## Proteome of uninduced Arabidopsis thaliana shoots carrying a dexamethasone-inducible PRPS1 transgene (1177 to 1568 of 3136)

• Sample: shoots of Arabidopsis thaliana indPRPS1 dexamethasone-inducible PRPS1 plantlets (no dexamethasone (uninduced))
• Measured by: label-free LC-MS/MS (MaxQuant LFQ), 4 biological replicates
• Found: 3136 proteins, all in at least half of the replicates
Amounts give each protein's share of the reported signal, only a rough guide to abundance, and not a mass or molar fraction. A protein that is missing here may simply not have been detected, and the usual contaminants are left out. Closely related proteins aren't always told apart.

• Calcium-dependent protein kinase 3 (CPK3): 94 ppm
• Proteasome subunit alpha type-3 (PAG1): 94 ppm
• NADH dehydrogenase [ubiquinone] iron-sulfur protein 2 (NAD7): 94 ppm
• 10 kDa chaperonin 2, chloroplastic (CPN10-2): 94 ppm
• Phytochrome-associated serine/threonine-protein phosphatase 1 (FYPP1): 94 ppm
• Acetylornithine deacetylase (At4g17830): 93 ppm
• Exportin-2 (CAS): 93 ppm
• Long chain acyl-CoA synthetase 1 (LACS1): 93 ppm
• Brefeldin A-inhibited guanine nucleotide-exchange protein 5 (BIG5): 93 ppm
• Ornithine transcarbamylase, chloroplastic (OTC): 93 ppm
• Cytochrome c oxidase subunit 5b-1, mitochondrial (COX5B-1): 92 ppm
• Ferritin-3, chloroplastic (FER3): 92 ppm
• Ras-related protein RABC1 (RABC1): 92 ppm
• Annexin D2 (ANN2): 92 ppm
• NAD-dependent malic enzyme 2, mitochondrial (NAD-ME2): 92 ppm
• Adenine phosphoribosyltransferase 1, chloroplastic (APT1): 91 ppm
• Aluminium induced protein with YGL and LRDR motifs (AT5G19140): 91 ppm
• Small ribosomal subunit protein uS19c (rps19): 91 ppm
• ATP-dependent zinc metalloprotease FTSH 8, chloroplastic (FTSH8): 91 ppm
• Tetrapyrrole-binding protein, chloroplastic (GUN4): 91 ppm
• Heat shock protein 90-2 (HSP90-2): 90 ppm
• ATP phosphoribosyltransferase 1, chloroplastic (HISN1A): 90 ppm
• NAD(P)H-quinone oxidoreductase subunit U, chloroplastic (ndhU): 90 ppm
• Phosphoenolpyruvate carboxykinase (ATP) 1 (PCK1): 90 ppm
• Red chlorophyll catabolite reductase, chloroplastic (RCCR): 90 ppm
• 3-isopropylmalate dehydrogenase 3, chloroplastic (IMDH3): 90 ppm
• Large ribosomal subunit protein uL2x (RPL8C): 90 ppm
• MA3 DOMAIN-CONTAINING TRANSLATION REGULATORY FACTOR 3 (MRF3): 90 ppm
• Hydroxyacylglutathione hydrolase cytoplasmic (GLX2-2): 90 ppm
• glycine-rich protein (At1g27090): 89 ppm
• 12-oxophytodienoate reductase 1 (OPR1): 89 ppm
• Peptidyl-prolyl cis-trans isomerase Pin1 (PIN1): 89 ppm
• Heme oxygenase 1, chloroplastic (HO1): 89 ppm
• Transportin-1 (TRN1): 89 ppm
• DNA-directed RNA polymerase subunit alpha (rpoA): 89 ppm
• Cytochrome c-1 (CYTC-1): 89 ppm
• Clathrin light chain 1 (At2g20760): 89 ppm
• Galactokinase (GAL1): 88 ppm
• Isocitrate dehydrogenase [NADP], chloroplastic/mitochondrial (At5g14590): 88 ppm
• NADH-cytochrome b5 reductase-like protein (CBR2): 88 ppm
• Glucose-6-phosphate 1-dehydrogenase 1, chloroplastic (G6PD1): 88 ppm
• Phosphoenolpyruvate carboxylase family protein (At1g21440): 88 ppm
• Small ribosomal subunit protein bTHXc (RPS31): 88 ppm
• Nucleosome assembly protein 1;2 (NAP1;2): 88 ppm
• Thiohydroximate-O-sulfate sulfur/sulfate-lyase (nitrile-forming) NSP5 (NSP5): 88 ppm
• SecY protein transport family protein (AT2G34250): 87 ppm
• Molecular chaperone Hsp40/DnaJ family protein (AT4G39960.1): 87 ppm
• Fatty-acid-binding protein 1 (FAP1): 87 ppm
• Dehydrin HIRD11 (HIRD11): 87 ppm
• Omega-amidase, chloroplastic (NLP3): 87 ppm
• Bifunctional 3-dehydroquinate dehydratase/shikimate dehydrogenase, chloroplastic (EMB3004): 87 ppm
• unknown protein (AT5G37360.1): 87 ppm
• Glycylpeptide N-tetradecanoyltransferase 1 (NMT1): 86 ppm
• Tropinone reductase homolog At5g06060 (At5g06060): 86 ppm
• PLAT domain-containing protein 2 (PLAT2): 86 ppm
• Alpha,alpha-trehalose-phosphate synthase [UDP-forming] 5 (TPS5): 86 ppm
• Protein TAB2 homolog, chloroplastic (ATAB2): 86 ppm
• Ras-related protein RABG3f (RABG3F): 86 ppm
• NAD(P)H-quinone oxidoreductase subunit K, chloroplastic (ndhK): 85 ppm
• U2 small nuclear ribonucleoprotein A' (U2A'): 85 ppm
• triacylglycerol lipase-like 1 (AT1G45201.1): 85 ppm
• Omega-6 fatty acid desaturase, chloroplastic (FAD6): 85 ppm
• MD-2-related lipid-recognition protein 3 (ML3): 85 ppm
• Flavonol-3-O-rhamnosyltransferase (UGT78D1): 85 ppm
• UDP-glycosyltransferase 88A1 (UGT88A1): 85 ppm
• Pentatricopeptide repeat-containing protein At1g02150 (At1g02150): 85 ppm
• RNA-binding (RRM/RBD/RNP motifs) family protein (AT4G09040): 84 ppm
• oxidoreductase, zinc-binding dehydrogenase family protein (AT4G21580): 84 ppm
• Putative H/ACA ribonucleoprotein complex subunit 1-like protein 1 (At3g03920): 84 ppm
• Gamma carbonic anhydrase-like 1, mitochondrial (GAMMACAL1/GAMMACAL2): 84 ppm
• SMAD/FHA domain-containing protein (At2g21530): 84 ppm
• Large ribosomal subunit protein P3y (RPP3B): 84 ppm
• Bifunctional dTDP-4-dehydrorhamnose 3,5-epimerase/dTDP-4-dehydrorhamnose reductase (NRS/ER): 84 ppm
• Glutathione S-transferase L2, chloroplastic (GSTL2): 84 ppm
• Subtilisin-like protease SBT1.8 (SBT1.8): 83 ppm
• Delta-1-pyrroline-5-carboxylate dehydrogenase 12A1, mitochondrial (ALDH12A1): 83 ppm
• unknown protein (AT3G52230.1): 83 ppm
• Photosynthetic NDH subunit of lumenal location 3, chloroplastic (PNSL3): 83 ppm
• Acetyl-CoA carboxylase 1 (ACC1): 83 ppm
• Fasciclin-like arabinogalactan protein 1 (FLA1): 83 ppm
• RGG repeats nuclear RNA binding protein A (RGGA): 83 ppm
• Nascent polypeptide-associated complex subunit alpha-like protein 2 (At3g49470): 83 ppm
• Protein ECERIFERUM 2 (CER2): 82 ppm
• Kinesin-like protein KIN-14A (KIN14A): 82 ppm
• eukaryotic translation initiation factor 3G1 (AT3G11400): 82 ppm
• BAG family molecular chaperone regulator 7 (BAG7): 82 ppm
• Eukaryotic peptide chain release factor subunit 1-2 (ERF1-2/ERF1-3): 82 ppm
• Glycerol kinase (GLPK): 82 ppm
• Transmembrane 9 superfamily member 11 (TMN11): 82 ppm
• sn-2 acyl-lipid omega-3 desaturase (ferredoxin), chloroplastic (FAD7): 82 ppm
• Stress-response A/B barrel domain-containing protein At5g22580 (At5g22580): 82 ppm
• ATP synthase subunit a, chloroplastic (atpI): 82 ppm
• Light-regulated protein 1, chloroplastic (LIR1): 82 ppm
• Adenylylsulfatase HINT1 (HINT1): 82 ppm
• Protein KINESIN LIGHT CHAIN-RELATED 1 (KLCR1): 81 ppm
• NAD(P)H-quinone oxidoreductase subunit N, chloroplastic (ndhN): 81 ppm
• Ubiquitin-conjugating enzyme E2 28 (UBC28/UBC10/UBC9/…): 81 ppm
• Uncharacterized protein At4g15545 (At4g15545): 81 ppm
• Protein ILITYHIA (ILA): 81 ppm
• Calvin cycle protein CP12-2, chloroplastic (CP12-2): 81 ppm
• Beta-galactosidase 1 (BGAL1): 81 ppm
• Protein COLD-REGULATED 15B, chloroplastic (COR15B): 81 ppm
• Vacuolar-sorting receptor 4 (VSR4/VSR3): 81 ppm
• Cysteine synthase, mitochondrial (OASC): 81 ppm
• Protein CELLULOSE SYNTHASE INTERACTIVE 1 (CSI1): 80 ppm
• Pyruvate kinase family protein (AT5G08570.1): 80 ppm
• ATP-citrate synthase alpha chain protein 1 (ACLA-1): 80 ppm
• Valine--tRNA ligase, chloroplastic/mitochondrial 2 (EMB2247): 80 ppm
• ATP sulfurylase 2 (APS2): 80 ppm
• translocon-associated protein beta (TRAPB) family protein (AT5G14030.4): 80 ppm
• Probable plastid-lipid-associated protein 2, chloroplastic (PAP2): 80 ppm
• (+)-neomenthol dehydrogenase (SDR1): 80 ppm
• GTP-binding protein-related (AT1G56050.1): 80 ppm
• OVARIAN TUMOR DOMAIN-containing deubiquitinating enzyme 2 (OTU2): 79 ppm
• Aldolase-type TIM barrel family protein (AT5G48220): 79 ppm
• Pyruvate, phosphate dikinase 1, chloroplastic (PPDK): 79 ppm
• Aquaporin PIP1-1 (PIP1-1): 79 ppm
• Zinc finger BED domain-containing protein DAYSLEEPER (HAT): 79 ppm
• ATP synthase protein YMF19 (YMF19): 79 ppm
• NAD(P)-linked oxidoreductase superfamily protein (At1g14345): 79 ppm
• Protein transport protein SEC13 homolog A (SEC13A): 79 ppm
• Lectin-like protein LEC (LEC): 79 ppm
• Protein TIC 214 (TIC214): 79 ppm
• Rubredoxin-like superfamily protein (At1g54500): 79 ppm
• alpha/beta-Hydrolases superfamily protein (AT5G36210.1): 78 ppm
• Heat shock 70 kDa protein 4 (HSP70-4): 78 ppm
• Sulfite oxidase (SOX): 78 ppm
• Vesicle-fusing ATPase (NSF): 78 ppm
• unknown protein (At2g30930): 78 ppm
• Threonine--tRNA ligase, chloroplastic/mitochondrial 2 (EMB2761): 78 ppm
• catalytics (At5g11560): 78 ppm
• Glutaredoxin-C4 (GRXC4): 78 ppm
• Insulin-degrading enzyme-like 1, peroxisomal (PXM16): 78 ppm
• 6-phosphogluconate dehydrogenase, decarboxylating 3, chloroplastic (PGD3): 78 ppm
• Transmembrane 9 superfamily member 12 (TMN12): 77 ppm
• phosphoglucomutase, putative / glucose phosphomutase, putative (At1g70820): 77 ppm
• Chloroplastic import inner membrane translocase subunit HP30-1 (HP30-1): 77 ppm
• Stress-response A/B barrel domain-containing protein HS1 (HS1): 77 ppm
• Homoserine kinase (HSK): 77 ppm
• ADP,ATP carrier protein 1, chloroplastic (AATP1): 77 ppm
• alpha/beta-Hydrolases superfamily protein (AT4G36530): 77 ppm
• Ras-related protein RABG3a (RABG3A): 77 ppm
• Probable methyltransferase PMT2 (At1g26850): 77 ppm
• Aspartate aminotransferase 3, chloroplastic (ASP3): 77 ppm
• GDP-mannose 4,6 dehydratase 2 (MUR1): 77 ppm
• unknown protein (AT2G45990): 77 ppm
• NAD(P)H-quinone oxidoreductase subunit M, chloroplastic (ndhM): 76 ppm
• Outer envelope pore protein 24B, chloroplastic (OEP24B): 76 ppm
• ADP-ribosylation factor-like protein 8a (ARL8A): 76 ppm
• Small ribosomal subunit protein cS23z (At1g68590): 76 ppm
• Histone H2A.6 (RAT5/At4g27230/At1g51060/…): 76 ppm
• DEAD-box ATP-dependent RNA helicase 38 (RH38): 76 ppm
• LOCATED IN: cellular_component unknown (AT5G66420): 76 ppm
• Thiosulfate sulfurtransferase 16, chloroplastic (STR16): 76 ppm
• Anaerobic nitrite reductase AHB1 (AHB1): 76 ppm
• unknown protein (At5g13030): 76 ppm
• Soluble inorganic pyrophosphatase 2 (PPA2): 76 ppm
• Photosystem I chlorophyll a/b-binding protein 5, chloroplastic (LHCA5): 76 ppm
• Probable nucleolar protein 5-2 (NOP5-2): 76 ppm
• unknown protein (AT5G08060.1): 76 ppm
• Acylamino-acid-releasing enzyme (AARE): 75 ppm
• Inositol-3-phosphate synthase isozyme 1 (IPS1): 75 ppm
• Probable phospholipid hydroperoxide glutathione peroxidase 6, mitochondrial (GPX6): 75 ppm
• Photosystem I chlorophyll a/b-binding protein 6, chloroplastic (LHCA6): 75 ppm
• tolB protein-related (At4g01870): 75 ppm
• Dihydroorotase, mitochondrial (PYR4): 75 ppm
• signal recognition particle-related / SRP-related (At5g61970): 75 ppm
• Heat shock 70 kDa protein BIP2 (BIP2): 75 ppm
• Binding partner of ACD11 1 (BPA1): 74 ppm
• ABC transporter F family member 1 (ABCF1): 74 ppm
• unknown protein (AT5G16660.2): 74 ppm
• unknown protein (At1g33810): 74 ppm
• maternal effect embryo arrest 59 (At4g37300): 74 ppm
• ACT domain-containing protein ACR12 (ACR12): 74 ppm
• Amidase 1 (AMI1): 74 ppm
• S-adenosylmethionine synthase 1 (SAM1): 74 ppm
• Cycloartenol synthase (CAS1): 74 ppm
• Protein TIC 22, chloroplastic (TIC22): 74 ppm
• NAD(P)-binding Rossmann-fold superfamily protein (At2g39080): 74 ppm
• Probable zinc metalloprotease EGY2, chloroplastic (EGY2): 74 ppm
• Serine/threonine-protein phosphatase BSL1 (BSL1): 73 ppm
• Early nodulin-like protein 17 (ENODL17): 73 ppm
• Nodulin-related protein 1 (NRP1): 73 ppm
• Leucine-rich repeat extensin-like protein 3 (LRX3): 73 ppm
• Tetratricopeptide repeat (TPR)-like superfamily protein (AT5G35430.1): 73 ppm
• Cytosolic calcium-binding protein 2 (CCaP2): 73 ppm
• Ribonuclease J (RNJ): 73 ppm
• ATPase 3, plasma membrane-type (AHA3): 72 ppm
• Thioredoxin family protein (AT5G03880.1): 72 ppm
• Phosphoglycerate mutase-like protein 1 (At5g64460): 72 ppm
• Large ribosomal subunit protein uL29y (RPL35B): 72 ppm
• Nuclear transport factor 2A (NTF2A): 72 ppm
• 14-3-3-like protein GF14 nu (GRF7): 72 ppm
• Protein disulfide-isomerase 2-3 (PDIL2-3): 71 ppm
• Hydroxymethylglutaryl-CoA synthase (HMGS): 71 ppm
• SAP domain-containing protein (AT4G39680): 71 ppm
• Histidine--tRNA ligase, cytoplasmic (At3g02760): 71 ppm
• Probable 3-hydroxyisobutyrate dehydrogenase-like 1, mitochondrial (At4g29120): 71 ppm
• Peptide deformylase 1B, chloroplastic/mitochondrial (PDF1B): 71 ppm
• Pyruvate dehydrogenase E1 component subunit beta-3, chloroplastic (E1-BETA-2): 71 ppm
• cytochrome P450, family 706, subfamily A, polypeptide 6 (AT4G12320.1): 70 ppm
• Ubiquitin-conjugating enzyme E2 variant 1D (UEV1D): 70 ppm
• Isopentenyl-diphosphate Delta-isomerase I, chloroplastic (IPP1): 70 ppm
• Aminopeptidase P2 (APP2): 70 ppm
• Cell division protein FtsY homolog, chloroplastic (CPFTSY): 70 ppm
• Large ribosomal subunit protein eL32y (RPL32B): 70 ppm
• Beta-hexosaminidase 1 (HEXO1): 70 ppm
• DNA repair RAD52-like protein 2, chloroplastic (RAD52-2): 70 ppm
• Large ribosomal subunit protein eL13x (RPL13D): 69 ppm
• Hsp70-Hsp90 organizing protein 1 (HOP1): 69 ppm
• MD-2-related lipid recognition domain-containing protein (AT3G44100.1): 69 ppm
• Histidinol dehydrogenase, chloroplastic (HISN8): 69 ppm
• UMP-CMP kinase 3 (UMK3): 69 ppm
• Copper transport protein ATX1 (ATX1): 69 ppm
• Methionine S-methyltransferase (MMT1): 69 ppm
• Ubiquitin receptor RAD23d (RAD23D): 69 ppm
• Ubiquitin-conjugating enzyme E2 36 (UBC36): 69 ppm
• Fasciclin-like arabinogalactan protein 9 (FLA9): 68 ppm
• Annexin D4 (ANN4): 68 ppm
• Protein ACTIVITY OF BC1 COMPLEX KINASE 8, chloroplastic (ABC1K8): 68 ppm
• Beta-ketoacyl-[acyl-carrier-protein] synthase III, chloroplastic (At1g62640): 68 ppm
• Sucrose-phosphate synthase 1 (SPS1): 68 ppm
• Alkaline/neutral invertase CINV1 (CINV1): 68 ppm
• Long-chain-fatty-acid--[acyl-carrier-protein] ligase AEE15, chloroplastic (AAE15): 68 ppm
• Wall-associated receptor kinase 1 (WAK1/WAK4/WAK2/…): 68 ppm
• Glutathione gamma-glutamylcysteinyltransferase 1 (PCS1): 67 ppm
• unknown protein (AT4G16450.2): 67 ppm
• Early nodulin-like protein 15 (ENODL15): 67 ppm
• DNAJ heat shock N-terminal domain-containing protein (AT4G39150): 67 ppm
• Coatomer subunit alpha-1 (At1g62020): 67 ppm
• ARM repeat superfamily protein (At3g08943): 67 ppm
• Indole-3-glycerol phosphate synthase, chloroplastic (IGPS): 67 ppm
• Translation initiation factor IF3-2, chloroplastic (IF3-2): 67 ppm
• Ycf3-interacting protein 1, chloroplastic (Y3IP1): 66 ppm
• SKP1-like protein 1A (SKP1A): 66 ppm
• Bifunctional D-cysteine desulfhydrase/1-aminocyclopropane-1-carboxylate deaminase, mitochondrial (DCD): 66 ppm
• Protein PLASTID MOVEMENT IMPAIRED 1 (PMI1): 66 ppm
• NAD(P)H-quinone oxidoreductase subunit S, chloroplastic (ndhS): 66 ppm
• PLC-like phosphodiesterases superfamily protein (At4g38690): 65 ppm
• Vesicle-associated membrane protein 721 (VAMP721): 65 ppm
• NAD(P)-binding Rossmann-fold superfamily protein (AT4G31530): 65 ppm
• Monothiol glutaredoxin-S14, chloroplastic (GRXS14): 65 ppm
• Outer envelope protein 64, chloroplastic (OEP64): 65 ppm
• Bifunctional inhibitor/lipid-transfer protein/seed storage 2S albumin superfamily protein (At4g22485): 65 ppm
• Phospho-2-dehydro-3-deoxyheptonate aldolase 1, chloroplastic (DHS1): 65 ppm
• Anaerobic nitrite reductase AHB2 (AHB2): 65 ppm
• Cyanate hydratase (CYN): 64 ppm
• Probable beta-D-xylosidase 7 (BXL7): 64 ppm
• Adenylate kinase 2, chloroplastic (At5g47840): 64 ppm
• Phosphoribosylformylglycinamidine cyclo-ligase, chloroplastic (PUR5): 64 ppm
• Bifunctional UDP-glucose 4-epimerase and UDP-xylose 4-epimerase 1 (UGE1): 64 ppm
• Phenylalanine--tRNA ligase alpha subunit, cytoplasmic (At4g39280): 64 ppm
• Phosphatase IMPL1, chloroplastic (IMPL1): 64 ppm
• Alba DNA/RNA-binding protein (At1g76010): 64 ppm
• Nucleic acid-binding proteins superfamily (AT3G23700.1): 64 ppm
• Multiple organellar RNA editing factor 9, chloroplastic (MORF9): 64 ppm
• 26S proteasome non-ATPase regulatory subunit 7 homolog A (RPN8A/RPN8B): 64 ppm
• Major facilitator superfamily protein (At5g14120): 63 ppm
• Signal recognition particle subunit SRP54 3 (SRP-54C): 63 ppm
• 5-oxoprolinase 1 (OXP1): 63 ppm
• Glyceraldehyde-3-phosphate dehydrogenase GAPC2, cytosolic (GAPC2): 63 ppm
• Gibberellin-regulated protein 14 (GASA14): 63 ppm
• Plastidal glycolate/glycerate translocator 1, chloroplastic (PLGG1): 63 ppm
• Mitochondrial uncoupling protein 1 (PUMP1): 63 ppm
• Probable mitochondrial saccharopine dehydrogenase-like oxidoreductase At5g39410 (At5g39410): 63 ppm
• Probable glycerol-3-phosphate acyltransferase 8 (GPAT8): 63 ppm
• Tryptophan--tRNA ligase, chloroplastic/mitochondrial (OVA4): 63 ppm
• Succinate dehydrogenase subunit 5, mitochondrial (SDH5): 63 ppm
• Allene oxide cyclase 4, chloroplastic (AOC4): 63 ppm
• S-adenosyl-L-methionine-dependent methyltransferases superfamily protein (AT1G55450): 63 ppm
• Nucleosome assembly protein 1;1 (NAP1;1): 62 ppm
• 3-oxo-Delta(4,5)-steroid 5-beta-reductase (VEP1): 62 ppm
• Biotin carboxyl carrier protein of acetyl-CoA carboxylase 1, chloroplastic (BCCP1): 62 ppm
• AP-2 complex subunit alpha-2 (ALPHAC-AD/ALPHA-ADR): 62 ppm
• Aspartate--tRNA ligase, chloroplastic/mitochondrial (At4g33760): 62 ppm
• Glycerophosphodiester phosphodiesterase GDPDL4 (GDPDL4): 62 ppm
• Protein DJ-1 homolog A (DJ1A): 62 ppm
• UDP-glucose 6-dehydrogenase 4 (UGD4): 62 ppm
• ATPase GET3A (GET3A): 62 ppm
• Heat shock factor-binding protein (HSBP): 61 ppm
• Pre-mRNA-processing factor 39-1 (PRP39-1): 61 ppm
• glycoside hydrolase family 2 protein (AT3G54440): 61 ppm
• Cleavage and polyadenylation specificity factor (CPSF) A subunit protein (AT3G55220.1): 61 ppm
• Probable alpha,alpha-trehalose-phosphate synthase [UDP-forming] 7 (TPS7): 61 ppm
• BAHD acyltransferase DCR (DCR): 61 ppm
• Probable plastid-lipid-associated protein 12, chloroplastic (PAP12): 61 ppm
• Gamma-glutamyl hydrolase 2 (GGH2): 61 ppm
• Protein POST-ILLUMINATION CHLOROPHYLL FLUORESCENCE INCREASE, chloroplastic (PIFI): 61 ppm
• Outer envelope pore protein 37, chloroplastic (OEP37): 61 ppm
• Casein kinase II subunit alpha-4, chloroplastic (CKA4): 61 ppm
• Thioredoxin-like 2-2, chloroplastic (At4g29670): 61 ppm
• Protein LUTEIN DEFICIENT 5, chloroplastic (CYP97A3): 61 ppm
• Peroxisomal and mitochondrial division factor 2 (PMD2): 61 ppm
• Probable steroid-binding protein 3 (MP3): 61 ppm
• Cytochrome P450 84A1 (CYP84A1): 61 ppm
• Tetratricopeptide repeat (TPR)-like superfamily protein (AT5G16280.2): 61 ppm
• Inositol-phosphate phosphatase (VTC4): 61 ppm
• Indole glucosinolate O-methyltransferase 4 (IGMT4/IGMT1): 61 ppm
• Serine/threonine-protein phosphatase 2A 65 kDa regulatory subunit A gamma isoform (PP2AA3): 60 ppm
• NADH dehydrogenase [ubiquinone] 1 alpha subcomplex subunit 6 (At3g12260): 60 ppm
• Tryptophan--tRNA ligase, cytoplasmic (At3g04600): 60 ppm
• DGCR14-related (At3g07790): 60 ppm
• Serine carboxypeptidase-like 8 (SCPL8): 60 ppm
• Protein DNA-DAMAGE INDUCIBLE 1 (DDI1): 60 ppm
• Aldehyde dehydrogenase family 7 member B4 (ALDH7B4): 60 ppm
• Acireductone dioxygenase 3 (ARD3/ARD2): 60 ppm
• Uncharacterized protein At5g48480 (At5g48480): 60 ppm
• Putative ion channel POLLUX-like 1 (At5g02940): 60 ppm
• Probable inactive receptor kinase At5g16590 (At5g16590): 60 ppm
• KH domain-containing protein (At2g25970): 60 ppm
• Serine/threonine-protein kinase SRK2B (SRK2B): 60 ppm
• Small ubiquitin-related modifier 1 (SUMO1): 60 ppm
• Phosphoethanolamine N-methyltransferase 3 (NMT3): 59 ppm
• 4-hydroxy-tetrahydrodipicolinate reductase 1, chloroplastic (DAPB1): 59 ppm
• Damage-control phosphatase At2g17340 (At2g17340): 59 ppm
• Mitochondrial ATP synthase subunit G protein (At4g29480): 59 ppm
• Large ribosomal subunit protein uL18y (RPL5B): 59 ppm
• Protease Do-like 1, chloroplastic (DEGP1): 59 ppm
• homolog of Synechocystis YCF37 (AT2G23670.1): 59 ppm
• 7-hydroxymethyl chlorophyll a reductase, chloroplastic (HCAR): 59 ppm
• Nuclear transport factor 2 (NTF2): 59 ppm
• Photosystem I assembly factor PSA3, chloroplastic (PSA3): 59 ppm
• Protein CURVATURE THYLAKOID 1C, chloroplastic (CURT1C): 59 ppm
• myosin heavy chain-related (AT4G31340): 59 ppm
• Two pore calcium channel protein 1 (TPC1): 59 ppm
• biotin/lipoyl attachment domain-containing protein (AT3G56130): 59 ppm
• Adenine nucleotide alpha hydrolases-like superfamily protein (AT3G11930): 58 ppm
• Probable leucine-rich repeat receptor-like serine/threonine-protein kinase At3g14840 (LRR-RLK): 58 ppm
• PLAT domain-containing protein 1 (PLAT1): 58 ppm
• Glucan endo-1,3-beta-glucosidase 10 (At5g42100): 58 ppm
• Clathrin light chain 2 (CLC2): 58 ppm
• Pre-mRNA-processing factor 19 homolog 2 (PRP19B): 58 ppm
• Cytosolic sulfotransferase 18 (SOT18): 58 ppm
• PsbP domain-containing protein 1, chloroplastic (PPD1): 58 ppm
• Peptidyl-prolyl cis-trans isomerase CYP26-2, chloroplastic (CYP26-2): 58 ppm
• Methylthioalkylmalate synthase 1, chloroplastic (MAM1): 58 ppm
• Magnesium-chelatase subunit ChlI-2, chloroplastic (CHLI2): 58 ppm
• Thioredoxin F2, chloroplastic (At5g16400): 57 ppm
• Syntaxin-71 (SYP71): 57 ppm
• Large ribosomal subunit protein cL38 (PSRP6): 57 ppm
• soluble epoxide hydrolase (AT2G26740.1): 57 ppm
• Beta-amylase 2, chloroplastic (BAM2): 57 ppm
• Cytochrome c oxidase subunit 2 (COX2): 57 ppm
• Tetratricopeptide repeat domain-containing protein PYG7, chloroplastic (PYG7): 57 ppm
• alpha/beta-Hydrolases superfamily protein (At2g32520): 57 ppm
• Small ribosomal subunit protein eS21z (RPS21B): 57 ppm
• Glutathione S-transferase U13 (GSTU13): 57 ppm
• Riboflavin biosynthesis protein PYRD, chloroplastic (PYRD): 57 ppm
• FAD/NAD(P)-binding oxidoreductase family protein (At3g09580): 57 ppm
• Adenine nucleotide alpha hydrolases-like superfamily protein (At2g47710): 57 ppm
• Peptidyl-prolyl cis-trans isomerase CYP20-1 (CYP20-1): 56 ppm
• PsbP domain-containing protein 3, chloroplastic (PPD3): 56 ppm
• alpha/beta-Hydrolases superfamily protein (AT5G38520): 56 ppm
• Serine/threonine-protein phosphatase 5 (PAPP5): 56 ppm
• ATPase GET3B (GET3B): 56 ppm
• GroES-like zinc-binding alcohol dehydrogenase family protein (At3g56460): 56 ppm
• Tubulin beta-9 chain (TUBB9): 56 ppm
• RNI-like superfamily protein (At1g10510): 56 ppm
• Pathogenesis-related thaumatin superfamily protein (At2g28790): 56 ppm
• Protein LURP-one-related 15 (At5g01750): 56 ppm
• NAD-dependent malic enzyme 1, mitochondrial (NAD-ME1): 56 ppm
• DExH-box ATP-dependent RNA helicase DExH12 (BRR2A): 56 ppm
• Ankyrin repeat domain-containing protein 2B (AKR2B): 56 ppm
• Peroxisomal 2,4-dienoyl-CoA reductase [(3E)-enoyl-CoA-producing] (At3g12800): 56 ppm
• UDP-D-apiose/UDP-D-xylose synthase 2 (AXS2): 56 ppm
• Aspartic proteinase A1 (APA1): 56 ppm
• Pyridoxal kinase (PK): 56 ppm
• Protein DJ-1 homolog B (DJ1B): 55 ppm
• Rhodanese-like domain-containing protein 10 (STR10): 55 ppm
• Glutamyl-tRNA reductase 1, chloroplastic (HEMA1): 55 ppm
• Pre-mRNA-processing-splicing factor 8A (PRP8A/PRP8B): 55 ppm
• Translation factor GUF1 homolog, chloroplastic (At5g08650): 55 ppm
• Single hybrid motif superfamily protein (AT3G15690.2): 55 ppm
• NAD(P)-binding Rossmann-fold superfamily protein (At5g19440): 55 ppm
• 2-C-methyl-D-erythritol 4-phosphate cytidylyltransferase, chloroplastic (ISPD): 55 ppm
• [Fructose-bisphosphate aldolase]-lysine N-methyltransferase, chloroplastic (LSMT-L): 55 ppm
• Ultraviolet-B receptor UVR8 (UVR8): 55 ppm
• Cytochrome P450 71B7 (CYP71B7): 55 ppm
• Succinate dehydrogenase [ubiquinone] iron-sulfur subunit 1, mitochondrial (SDH2-1/SDH2-2): 55 ppm
• Probable aquaporin PIP2-6 (PIP2-6): 55 ppm
• YTH domain-containing protein ECT2 (ECT2): 55 ppm
• Tetratricopeptide repeat (TPR)-like superfamily protein (AT1G04530.1): 55 ppm
• Alpha-galactosidase 3 (AGAL3): 55 ppm
• E3 ubiquitin-protein ligase UPL2 (UPL2): 55 ppm
• Cycloartenol-C-24-methyltransferase (SMT1): 55 ppm
• Preprotein translocase subunit SCY1, chloroplastic (SCY1): 55 ppm
• Abscisic acid receptor PYR1 (PYR1): 55 ppm
• Carbohydrate-binding-like fold (At3g62360): 55 ppm
• Protein EXPORTIN 1A (XPO1): 55 ppm
• NAD(P)H-quinone oxidoreductase subunit 1, chloroplastic (ndhA): 55 ppm
• Phospholipase D delta (PLDDELTA): 54 ppm
• Peptidyl-prolyl cis-trans isomerase FKBP13, chloroplastic (FKBP13): 54 ppm